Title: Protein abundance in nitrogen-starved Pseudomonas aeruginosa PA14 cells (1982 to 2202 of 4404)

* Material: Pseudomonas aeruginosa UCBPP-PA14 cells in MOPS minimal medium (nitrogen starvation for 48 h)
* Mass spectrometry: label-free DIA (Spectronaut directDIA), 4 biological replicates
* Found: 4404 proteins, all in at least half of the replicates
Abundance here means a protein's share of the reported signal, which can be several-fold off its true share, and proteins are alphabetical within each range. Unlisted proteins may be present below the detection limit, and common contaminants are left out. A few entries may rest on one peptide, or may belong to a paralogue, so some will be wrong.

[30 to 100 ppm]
bglX (Periplasmic beta-glucosidase); clsA (Cardiolipin synthase A); cti (Fatty acyl cis-trans isomerase); dcd2 (Putative deoxycytidine deaminase); dnaG (DNA primase); epd (D-erythrose 4-phosphate dehydrogenase); fdnI (Nitrate-inducible formate dehydrogenase, gamma subunit); fliF (Flagellar M-ring protein); fnr-2 (Ferredoxin--NADP reductase); gbcA (Glycine betaine monooxygenase oxygenase subunit); glsA (Glutaminase); hmuV (Hemin import ATP-binding protein HmuV); htrB (Lipid A biosynthesis lauroyltransferase); icsA (Iron-binding protein IscA); ilvG (Putative phosphonopyruvate decarboxylase); lecB (Fucose-binding lectin PA-IIL); lipA (Lipoyl synthase); merR (Mercuric resistance operon regulatory protein); mesJ (tRNA(Ile)-lysidine synthase); modA (Molybdate-binding periplasmic protein modA); morA (Motility regulator).
mreC (Cell shape-determining protein MreC); msrB (Peptide methionine sulfoxide reductase MsrB); nadA (Quinolinate synthase); nfeD (Putative membrane-bound protease); opmL (Putative outer membrane protein); PA14_00360 (Putative glycine betaine/L-proline ABC transporter, periplasmic substrate-binding protein); PA14_00780 (Putative carbonic anhydrases); PA14_01470 (Putative transcriptional regulator); PA14_04690 (Multidrug transporter); PA14_06010 (DUF2780 domain-containing protein); PA14_06030 (Putative 1-acyl-sn-glycerol-3-phosphate acyltransferase); PA14_06120 (Putative glutathione S-transferase); PA14_06300 (Putative acetyltransferase, GNAT family); PA14_07310 (Putative hydrolase); PA14_09380 (Putative transporter); PA14_09690 (Putative two-component response regulator); PA14_10820 (Putative HDIG domain protein); PA14_11900 (Peptidase C13); PA14_12140 (Putative transcriptional regulator); PA14_12370 (Sel1 repeat family protein); PA14_12980 (Possible membrane protein).
PA14_13090 (Probable 3-ketoacyl-CoA thiolase); PA14_13420 (Inhibitor of vertebrate lysozyme); PA14_13680 (Putative short-chain dehydrogenase); PA14_14530 (Cyclic-guanylate-specific phosphodiesterase); PA14_14710 (Putative Rrf2 family protein); PA14_16330 (WG repeat-containing protein); PA14_16910 (DUF4340 domain-containing protein); PA14_19700 (Putative class II aldolase/adducin domain protein); PA14_19730 (Putative oxidoreductase, short-chain dehydrogenase/reductase family); PA14_21000 (Condensation domain-containing protein); PA14_21510 (3-isopropylmalate dehydratase); PA14_21750 (Putative acetyltransferase); PA14_22060 (Putative patatin family protein); PA14_22080 (Possible resolvase); PA14_22270 (Possible recombinase); PA14_22370 (Putative signal-transduction protein); PA14_22460 (Putative hydrolase, alpha/beta fold family); PA14_23950 (Putative short-chain dehydrogenase); PA14_24840 (Putative transcriptional regulator); PA14_26590 (Putative transcriptional regulator, GntR family); PA14_26940 (CHAD domain-containing protein).
PA14_27280 (Putative transcriptional regulator, LysR family); PA14_27560 (Putative ATPase); PA14_27580 (Putative glutathione S-transferase); PA14_27800 (Sensor protein); PA14_28340 (Putative peroxidase); PA14_28380 (Cupin_3 domain-containing protein); PA14_29470 (Methyltransf_11 domain-containing protein); PA14_30710 (Putative activator of osmoprotectant transporter); PA14_30760 (Putative acetyltransferase); PA14_31890 (Putative RND efflux transporter); PA14_35720 (RHH_1 domain-containing protein); PA14_36300 (Putative transcriptional regulator, TetR family); PA14_36390 (Putative methylase); PA14_41140 (Putative ABC transporter, permease protein); PA14_43600 (Putative thioesterase); PA14_43650 (Putative outer membrane receptor protein); PA14_43790 (Putative aldehyde dehydrogenase); PA14_44820 (5-hydroxyisourate hydrolase); PA14_45480 (DUF2802 domain-containing protein); PA14_46150 (Putative hydrolase); PA14_46570 (Putative transcriptional regulator).
PA14_48770 (Putative transcriptional regulator); PA14_48840 (Putative dimethylarginine dimethylaminohydrolase); PA14_49400 (Uncharacterized protein); PA14_49680 (Probable transcriptional regulator); PA14_49880 (YfiR family protein); PA14_51010 (RES domain-containing protein); PA14_51040 (Probable oxidoreductase); PA14_51280 (Glycine cleavage system transcriptional repressor); PA14_52280 (Uncharacterized protein); PA14_52610 (Possible threonine aldolase); PA14_53810 (Activator of Hsp90 ATPase homologue 1/2-like C-terminal domain-containing protein); PA14_54510 (Probable two-component response regulator); PA14_56990 (Chromosome partitioning protein ParB); PA14_58220 (Putative carboxymuconolactone decarboxylase); PA14_58510 (Putative transcriptional regulator, AsnC family); PA14_59130 (TIGR03761 family integrating conjugative element protein); PA14_60650 (3'-phosphate/5'-hydroxy nucleic acid ligase); PA14_61410 (3-dmu-9_3-mt domain-containing protein); PA14_64640 (Putative transcriptional regulator, TetR family); PA14_66090 (Putative toluene tolerance protein); PA14_66320 (Putative sensory box protein).
PA14_67520 (DUF3999 domain-containing protein); PA14_67790 (Putative membrane-bound metallopeptidase); PA14_68530 (Putative 3-hydroxyacyl-CoA dehydrogenase, NAD binding domain); PA14_69700 (DUF484 family protein); PA14_69980 (Putative transcriptional regulator); PA14_70050 (DUF1318 domain-containing protein); PA14_70170 (Cupin_3 domain-containing protein); PA14_71580 (DUF3299 domain-containing protein); PA14_72920 (SMI1_KNR4 domain-containing protein); pbpA (Peptidoglycan D,D-transpeptidase MrdA); pcaD (Beta-ketoadipate enol-lactone hydrolase); pcaR (Transcriptional regulator PcaR); pcd (Aldehyde dehydrogenase (NAD(+))); pdxB (Erythronate-4-phosphate dehydrogenase); phoR (Phosphate regulon sensor protein PhoR); pilZ (Type 4 fimbrial biogenesis protein PilZ); pitA (Phosphate transporter); pncA (Nicotinamidase); pntB (NAD(P) transhydrogenase subunit beta); proV (Putative ATP-binding component of ABC transporter); ptxS (Transcriptional regulator PtxS).
purN (Phosphoribosylglycinamide formyltransferase); ruvA (Holliday junction branch migration complex subunit RuvA); sbcD (Nuclease SbcCD subunit D); selB (Selenocysteine-specific elongation factor); ssuF (Putative molybdopterin-binding protein); thyA (Thymidylate synthase); tnpT (Cointegrate resolution protein T); trpD (Anthranilate phosphoribosyltransferase); trpG (Anthranilate synthase component II); truD (tRNA pseudouridine synthase D); ubiX (Flavin prenyltransferase UbiX); ureC (Urease subunit alpha); vanR (Putative transcriptional regulator); xcpP (Secretion protein XcpP); xdhA (Xanthine dehydrogenase); ycfH (Putative deoxyribonuclease, TatD family); yhhF (Ribosomal RNA small subunit methyltransferase D); yhhJ (Putative permease of ABC transporter); ysgA (Putative dienelactone hydrolase).

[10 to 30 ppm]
aat (Leucyl/phenylalanyl-tRNA--protein transferase); anmK (Anhydro-N-acetylmuramic acid kinase); betI (HTH-type transcriptional regulator BetI); cpxR (Putative transcriptional regulator in 2-component system); cyp23 (Cytochrome P450); czcD (Putative metal transporter); dapE (Succinyl-diaminopimelate desuccinylase); dipZ (Thiol:disulfide interchange protein DsbD); fliP (Flagellar biosynthetic protein FliP); folk (2-amino-4-hydroxy-6-hydroxymethyldihydropteridine pyrophosphokinase); ispA (Geranyltranstransferase); kdgA (2-dehydro-3-deoxy-phosphogluconate aldolase); kdpE (Two-component response regulator KdpE); metXS (Homoserine O-succinyltransferase); mnmC (tRNA 5-methylaminomethyl-2-thiouridine biosynthesis bifunctional protein MnmC); moaD (Molybdopterin converting factor, small subunit); nirF (Heme d1 biosynthesis protein NirF); oprD3 (Putative outer membrane protein); PA14_00940 (Type VI secretion system baseplate subunit TssK); PA14_03370 (Zinc-ribbon domain-containing protein); PA14_03710 (DUF2292 domain-containing protein); PA14_07050 (Putative depolymerase); PA14_07850 (Putative binding protein component of ABC transporter); PA14_08640 (SPOR domain-containing protein); PA14_15200 (Putative TRAP-type C4-dicarboxylate transport); PA14_16200 (PLDc_2 domain-containing protein).
PA14_18870 (Leucyl-tRNA synthetase); PA14_19950 (YebG family protein); PA14_21670 (Secreted protein); PA14_22860 (Putative transcriptional regulator); PA14_28630 (Putative hydrolase); PA14_28950 (CENP-V/GFA domain-containing protein); PA14_30100 (JmjC domain-containing protein); PA14_32300 (Putative kinase); PA14_34990 (Putative TonB-dependent receptor); PA14_35810 (Phage Gp37/Gp68 family protein); PA14_36490 (DUF2892 domain-containing protein); PA14_37200 (ATPase); PA14_37745 (Probable carbamoyl transferase); PA14_37910 (Putative transcriptional regulator, LysR family); PA14_44320 (Putative hydrolase); PA14_44430 (FixH family protein); PA14_45840 (YecA family protein); PA14_47010 (Lipoprotein); PA14_47240 (Putative transcriptional regulator); PA14_47580 (Putative transcriptional regulator, MarR family); PA14_47820 (Putative transcriptional regulator); PA14_49440 (Probable two-component response regulator); PA14_53750 (Aminotran_5 domain-containing protein); PA14_55750 (Putative chemotaxis transducer); PA14_56090 (Transmembrane protein); PA14_56210 (Tetratricopeptide repeat protein).
PA14_57870 (Intermembrane phospholipid transport system permease protein MlaE); PA14_60350 (Peptidyl-prolyl cis-trans isomerase); PA14_66010 (Putative oxidoreductase); PA14_66110 (Putative glycosyl transferase); PA14_66150 (GNAT family N-acetyltransferase); PA14_66890 (Polyhydroxyalkanoic acid system protein); PA14_71230 (Nuclear transport factor 2 family protein); PA14_72500 (DUF2782 domain-containing protein); phnC2 (Phosphonates import ATP-binding protein PhnC 2); phoQ (Histidine kinase); phzS (Flavin-containing monooxygenase); pilI (Type IV pili signal transduction protein PilI); pilS (Histidine kinase); pilX (Type 4 fimbrial biogenesis protein PilX); pstC (Phosphate ABC transporter, permease protein); recQ (DNA helicase); rluA (Ribosomal large subunit pseudouridine synthase A); rrmA (rRNA methyltransferase); ruvB (Holliday junction branch migration complex subunit RuvB); soxA (Sarcosine oxidase alpha subunit); trpF (N-(5'-phosphoribosyl)anthranilate isomerase); ureE (Urease accessory protein UreE); ycbL (Lactamase_B domain-containing protein); yrkI (UPF0033 domain-containing protein).